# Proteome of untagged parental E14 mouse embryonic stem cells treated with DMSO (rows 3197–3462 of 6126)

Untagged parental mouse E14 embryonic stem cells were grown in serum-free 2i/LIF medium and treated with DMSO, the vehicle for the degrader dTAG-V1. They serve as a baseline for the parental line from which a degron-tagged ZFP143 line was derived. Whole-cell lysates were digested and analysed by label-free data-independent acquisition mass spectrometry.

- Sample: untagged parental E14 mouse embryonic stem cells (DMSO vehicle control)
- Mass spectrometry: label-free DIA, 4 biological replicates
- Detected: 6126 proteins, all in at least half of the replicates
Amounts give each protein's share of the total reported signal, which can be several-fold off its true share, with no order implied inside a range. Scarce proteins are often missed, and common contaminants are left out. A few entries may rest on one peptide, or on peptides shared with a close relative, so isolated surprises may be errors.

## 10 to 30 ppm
- Abraxas1 BRCA1-A complex subunit Abraxas 1
- Acap2 Arf-GAP with coiled-coil, ANK repeat and PH domain-containing protein 2
- Acsl1 Long-chain-fatty-acid--CoA ligase 1
- Acsl3 Fatty acid CoA ligase Acsl3
- Actr10 Actin-related protein 10
- Aldh1b1 Aldehyde dehydrogenase X, mitochondrial
- Amotl2 Angiomotin-like protein 2
- Anapc2 Anaphase-promoting complex subunit 2
- Anxa5 Annexin A5
- Ap2a2 AP-2 complex subunit alpha-2
- Arfgap1 ADP-ribosylation factor GTPase-activating protein 1
- Arhgef7 Rho guanine nucleotide exchange factor 7
- Armc10 Armadillo repeat-containing protein 10
- As3mt Arsenite methyltransferase
- Ascc2 Activating signal cointegrator 1 complex subunit 2
- Asrgl1 Isoaspartyl peptidase/L-asparaginase
- Babam1 BRISC and BRCA1-A complex member 1
- Bcl2l1 Bcl-2-like protein 1
- Bloc1s3 Biogenesis of lysosome-related organelles complex 1 subunit 3
- Brwd1 Bromodomain and WD repeat-containing protein 1
- Camk2b/Camk2g Calcium/calmodulin-dependent protein kinase type II subunit beta
- Ccdc59 Thyroid transcription factor 1-associated protein 26
- Ccdc88a Girdin
- Cdc20 Cell division cycle protein 20 homolog
- Cdkn2a Tumor suppressor ARF
- Cenpa Histone H3-like centromeric protein A
- Cenps Centromere protein S
- Cep250 Centrosome-associated protein CEP250
- Ciao1 Probable cytosolic iron-sulfur protein assembly protein CIAO1
- Cmc2 COX assembly mitochondrial protein 2 homolog
- Cnot11 CCR4-NOT transcription complex subunit 11
- Coa6 Cytochrome c oxidase assembly factor 6 homolog
- Coasy Bifunctional coenzyme A synthase
- Commd3 COMM domain-containing protein 3
- Copz1 Coatomer subunit zeta-1
- Cpt1a Carnitine O-palmitoyltransferase 1, liver isoform
- Crocc Rootletin
- Ctdspl2 CTD small phosphatase-like protein 2
- Ctnnbl1 Beta-catenin-like protein 1
- Cwc25 Pre-mRNA-splicing factor CWC25 homolog
- Cwf19l1 CWF19-like protein 1
- Cxxc1 CXXC-type zinc finger protein 1
- D8Ertd738e Leydig cell tumor 10 kDa protein homolog
- Dclk2 Serine/threonine-protein kinase DCLK2
- Ddx28 Probable ATP-dependent RNA helicase DDX28
- Dhrs7b Dehydrogenase/reductase SDR family member 7B
- Dock1 Dedicator of cytokinesis protein 1
- Dph6 Diphthine--ammonia ligase
- Dpm3 Dolichol-phosphate mannosyltransferase subunit 3
- Dpysl3 Dihydropyrimidinase-related protein 3
- Dtl Denticleless protein homolog
- Ect2 Protein ECT2
- Eloa Elongin-A
- Emc1 ER membrane protein complex subunit 1
- Emg1 Ribosomal RNA small subunit methyltransferase NEP1
- Ep400 E1A-binding protein p400
- Epdr1 Mammalian ependymin-related protein 1
- Ephx2 Bifunctional epoxide hydrolase 2
- Epop Elongin BC and Polycomb repressive complex 2-associated protein
- Esyt1 Extended synaptotagmin-1
- Exoc4 Exocyst complex component 4
- Fabp5 Fatty acid-binding protein 5
- Fads1 Acyl-CoA (8-3)-desaturase
- Fam76a Protein FAM76A
- Fam98a/Fam98b Protein FAM98A
- Fbxo6 F-box only protein 6
- Fnbp1l Formin-binding protein 1-like
- Fnbp4 Formin-binding protein 4
- Foxk2 Forkhead box protein K2
- Gak Cyclin-G-associated kinase
- Gas8 Dynein regulatory complex subunit 4
- Gatb Glutamyl-tRNA(Gln) amidotransferase subunit B, mitochondrial
- Gldc Glycine dehydrogenase (decarboxylating), mitochondrial
- Gle1 mRNA export factor GLE1
- Glul Glutamine synthetase
- Gna13 Guanine nucleotide-binding protein subunit alpha-13
- Gpn1 GPN-loop GTPase 1
- Gpn3 GPN-loop GTPase 3
- Grpel2 GrpE protein homolog 2, mitochondrial
- Gtf2a1 Transcription initiation factor IIA subunit 1
- Gtf2a2 Transcription initiation factor IIA subunit 2
- Gtf3c1 General transcription factor 3C polypeptide 1
- Gtpbp1 GTP-binding protein 1
- Hddc2 5'-deoxynucleotidase HDDC2
- Herc4 Probable E3 ubiquitin-protein ligase HERC4
- Hif1an Hypoxia-inducible factor 1-alpha inhibitor
- Hip1 Huntingtin-interacting protein 1
- Hook1 Protein Hook homolog 1
- Hook3 Protein Hook homolog 3
- Hpdl 4-hydroxyphenylpyruvate dioxygenase-like protein
- Hspg2 Basement membrane-specific heparan sulfate proteoglycan core protein
- Htra2 Serine protease HTRA2, mitochondrial
- Ildr1 Immunoglobulin-like domain-containing receptor 1
- IntS13 Integrator complex subunit 13
- Ints14 Integrator complex subunit 14
- Ints5 Integrator complex subunit 5
- Irf2bp1 Interferon regulatory factor 2-binding protein 1
- Jam2 Junctional adhesion molecule B
- Kif13a Kinesin-like protein KIF13A
- Kif1b Kinesin-like protein KIF1B
- Kif1c/Kif1b Kinesin-like protein KIF1C
- Klc2 Kinesin light chain 2
- Klc3/Klc4 Kinesin light chain 3
- Klf16 Krueppel-like factor 16
- Knstrn Small kinetochore-associated protein
- Leng8 Leukocyte receptor cluster member 8 homolog
- Lims1 LIM and senescent cell antigen-like-containing domain protein 1
- Lman2 Vesicular integral-membrane protein VIP36
- Lztfl1 Leucine zipper transcription factor-like protein 1
- M1ap Meiosis 1 arrest protein
- Maged1 Melanoma-associated antigen D1
- Magt1 Dolichyl-diphosphooligosaccharide--protein glycosyltransferase subunit MAGT1
- Map2k3/Map2k6 Dual specificity mitogen-activated protein kinase kinase 3
- Map7 Ensconsin
- Mcm3ap Germinal-center associated nuclear protein
- Med10 Mediator of RNA polymerase II transcription subunit 10
- Med8 Mediator of RNA polymerase II transcription subunit 8
- Men1 Menin
- Metap2 Methionine aminopeptidase 2
- Mettl16 RNA N(6)-adenosine-methyltransferase METTL16
- Mob4 MOB-like protein phocein
- Morc1 MORC family CW-type zinc finger protein 1
- Mrpl16 Large ribosomal subunit protein uL16m
- Mrpl3 Large ribosomal subunit protein uL3m
- Mrpl38 Large ribosomal subunit protein mL38
- Mrpl41 Large ribosomal subunit protein mL41
- Mrpl47 Large ribosomal subunit protein uL29m
- Mrpl48 Large ribosomal subunit protein mL48
- Mrps11 Small ribosomal subunit protein uS11m
- Mrps18a Large ribosomal subunit protein mL66
- Mrps27 Small ribosomal subunit protein mS27
- Mrps33 Small ribosomal subunit protein mS33
- Mrps35 Small ribosomal subunit protein mS35
- Mtcl1 Microtubule cross-linking factor 1
- Mtmr12 Myotubularin-related protein 12
- Mtnap1 Mitochondrial nucleoid-associated protein 1
- Mtx2 Metaxin-2
- Myh7b/Myh11/Myh10/… Myosin-7B
- Mynn Myoneurin
- N4bp1 NEDD4-binding protein 1
- Nadk2 NAD kinase 2, mitochondrial
- Nde1 Nuclear distribution protein nudE homolog 1
- Ndufa9 NADH dehydrogenase [ubiquinone] 1 alpha subcomplex subunit 9, mitochondrial
- Ndufs2 NADH dehydrogenase [ubiquinone] iron-sulfur protein 2, mitochondrial
- Ndufs5 NADH dehydrogenase [ubiquinone] iron-sulfur protein 5
- Ndufv3 NADH dehydrogenase [ubiquinone] flavoprotein 3, mitochondrial
- Nedd1 Protein NEDD1
- Nhlrc2 NHL repeat-containing protein 2
- Nid2 Nidogen-2
- Nol12 Nucleolar protein 12
- Nox4 NADPH oxidase 4
- Nptxr Neuronal pentraxin receptor
- Nqo2 Ribosyldihydronicotinamide dehydrogenase [quinone]
- Nr2c2 Nuclear receptor subfamily 2 group C member 2
- Nsun4 5-cytosine rRNA methyltransferase NSUN4
- Ntmt1 N-terminal Xaa-Pro-Lys N-methyltransferase 1
- Otub1 Ubiquitin thioesterase OTUB1
- P3h1 Prolyl 3-hydroxylase 1
- Papolg Poly(A) polymerase gamma
- Patz1 POZ (BTB) and AT hook-containing zinc finger 1
- Paxbp1 PAX3- and PAX7-binding protein 1
- Pcbd2 Pterin-4-alpha-carbinolamine dehydratase 2
- Pdcd4 Programmed cell death protein 4
- Pdcl3 Phosducin-like protein 3
- Pde12 2',5'-phosphodiesterase 12
- Pdrg1 p53 and DNA damage-regulated protein 1
- Pgpep1 Pyroglutamyl-peptidase 1
- Phf8 Histone lysine demethylase PHF8
- Pias2 E3 SUMO-protein ligase PIAS2
- Pls1/Pls3 Plastin-1
- Polr2i DNA-directed RNA polymerase II subunit RPB9
- Pop7 Ribonuclease P protein subunit p20
- Postn Periostin
- Ppil3 Peptidyl-prolyl cis-trans isomerase-like 3
- Ppil4 Peptidyl-prolyl cis-trans isomerase-like 4
- Ppip5k1/Ppip5k2 Inositol hexakisphosphate and diphosphoinositol-pentakisphosphate kinase 1
- Ppp1r21 Protein phosphatase 1 regulatory subunit 21
- Ppp2r5e Serine/threonine-protein phosphatase 2A 56 kDa regulatory subunit epsilon isoform
- Prkaa1/Prkaa2 5'-AMP-activated protein kinase catalytic subunit alpha-1
- Prkar2a cAMP-dependent protein kinase type II-alpha regulatory subunit
- Prkrip1 PRKR-interacting protein 1
- Psmb3 Proteasome subunit beta type-3
- Q5XFZ0 UPF0711 protein C18orf21 homolog
- Q8C5K5 Uncharacterized protein CXorf38 homolog
- Qser1 Glutamine and serine-rich protein 1
- Rab4a Ras-related protein Rab-4A
- Rab5a Ras-related protein Rab-5A
- Rabggtb Geranylgeranyl transferase type-2 subunit beta
- Ralgapb Ral GTPase-activating protein subunit beta
- Rbms2 RNA-binding motif, single-stranded-interacting protein 2
- Rbms3/Rbms2/Rbms1 RNA-binding motif, single-stranded-interacting protein 3
- Rdh14 Retinol dehydrogenase 14
- Reep4 Receptor expression-enhancing protein 4
- Rfx1 MHC class II regulatory factor RFX1
- Riox1 Ribosomal oxygenase 1
- Riox2 Ribosomal oxygenase 2
- Rrp36 Ribosomal RNA processing protein 36 homolog
- Rtel1 Regulator of telomere elongation helicase 1
- Sacm1l Phosphatidylinositol-3-phosphatase SAC1
- Sass6 Spindle assembly abnormal protein 6 homolog
- Scd1 Acyl-CoA desaturase 1
- Scly Selenocysteine lyase
- Scyl1 N-terminal kinase-like protein
- Shc2 SHC-transforming protein 2
- Shroom3 Protein Shroom3
- Sinhcaf SIN3-HDAC complex-associated factor
- Ska3 SKA complex subunit 3
- Slain2 SLAIN motif-containing protein 2
- Slc33a1 Acetyl-coenzyme A transporter 1
- Smarcd3 SWI/SNF-related matrix-associated actin-dependent regulator of chromatin subfamily D member 3
- Smc6 Structural maintenance of chromosomes protein 6
- Snx30 Sorting nexin-30
- Sp3 Transcription factor Sp3
- Sptlc1 Serine palmitoyltransferase 1
- Srgap2 SLIT-ROBO Rho GTPase-activating protein 2
- Ssr3 Translocon-associated protein subunit gamma
- Stam2 Signal transducing adapter molecule 2
- Stk38l/Stk38 Serine/threonine-protein kinase 38-like
- Strn3 Striatin-3
- Stx7 Syntaxin-7
- Supv3l1 ATP-dependent RNA helicase SUPV3L1, mitochondrial
- Sympk Symplekin
- Synj2bp Synaptojanin-2-binding protein
- Tacc1/Tacc2 Transforming acidic coiled-coil-containing protein 1
- Taco1 Translational activator of cytochrome c oxidase 1
- Tada3 Transcriptional adapter 3
- Tbc1d23 TBC1 domain family member 23
- Tbl3 Transducin beta-like protein 3
- Terf2 Telomeric repeat-binding factor 2
- Tgs1 Trimethylguanosine synthase
- Thap11 THAP domain-containing protein 11
- Timmdc1 Complex I assembly factor TIMMDC1, mitochondrial
- Tlk2 Serine/threonine-protein kinase tousled-like 2
- Tmem160 Transmembrane protein 160
- Tnip1 TNFAIP3-interacting protein 1
- Tns3 Tensin-3
- Toe1 Target of EGR1 protein 1
- Topbp1 DNA topoisomerase 2-binding protein 1
- Tp53 Cellular tumor antigen p53
- Tp53bp1 TP53-binding protein 1
- Tradd Tumor necrosis factor receptor type 1-associated DEATH domain protein
- Trappc1 Trafficking protein particle complex subunit 1
- Trappc13 Trafficking protein particle complex subunit 13
- Trub1 Pseudouridylate synthase TRUB1
- Ttf2 Transcription termination factor 2
- Tuba1c Tubulin alpha-1C chain
- Tulp3 Tubby-related protein 3
- Ube3a Ubiquitin-protein ligase E3A
- Ufl1 E3 UFM1-protein ligase 1
- Utp23 rRNA-processing protein UTP23 homolog
- Vps11 Vacuolar protein sorting-associated protein 11 homolog
- Vps16 Vacuolar protein sorting-associated protein 16 homolog
- Vps28 Vacuolar protein sorting-associated protein 28 homolog
- Wbp4 WW domain-binding protein 4
- Xpnpep3 Xaa-Pro aminopeptidase 3
- Xrcc5 X-ray repair cross-complementing protein 5
- Yars2 Tyrosine--tRNA ligase, mitochondrial
- Zc3hav1l Zinc finger CCCH-type antiviral protein 1-like
- Zfp69/Zscan20/Znf568/… Zinc finger protein 69
- Zfp809 Zinc finger protein 809
- Zmym2 Zinc finger MYM-type protein 2
- Znf12 Zinc finger protein 12
- Znf326 DBIRD complex subunit ZNF326
- Znf568 Zinc finger protein 568
- Znf830 Zinc finger protein 830
- Zw10 Centromere/kinetochore protein zw10 homolog